## cbsa – Cystathionine beta-synthase in Danio rerio

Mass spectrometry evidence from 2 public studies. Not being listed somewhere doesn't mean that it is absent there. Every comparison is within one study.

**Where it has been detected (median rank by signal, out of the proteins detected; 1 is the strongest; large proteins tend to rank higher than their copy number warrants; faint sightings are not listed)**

liver [no. 660 of 5200 (1 study)]

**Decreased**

day 14 (stationary phase) vs day 8 (exponential phase) [zebrafish PAC2 embryonic cell line cultured cells]: quantified only in day 8 (n=4)
day 18 (early stationary phase) vs day 7 (mid-exponential phase) [zebrafish PAC2 embryonic cell line cultured cells]: quantified only in day 7 (n=3)